## hspd1.S (60 kDa chaperonin) in Xenopus laevis

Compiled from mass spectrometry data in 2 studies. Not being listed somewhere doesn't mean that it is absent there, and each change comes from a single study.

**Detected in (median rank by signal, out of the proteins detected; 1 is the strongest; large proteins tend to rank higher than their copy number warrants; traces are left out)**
animal cap blastomeres — no. 40 of 740 (1 study)
D11 blastomere — no. 32 of 430 (1 study)

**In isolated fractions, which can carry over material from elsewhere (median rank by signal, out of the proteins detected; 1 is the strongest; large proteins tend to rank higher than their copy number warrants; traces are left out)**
D11 blastomere, aspirated subcellular portion — no. 110 of 1200 (1 study)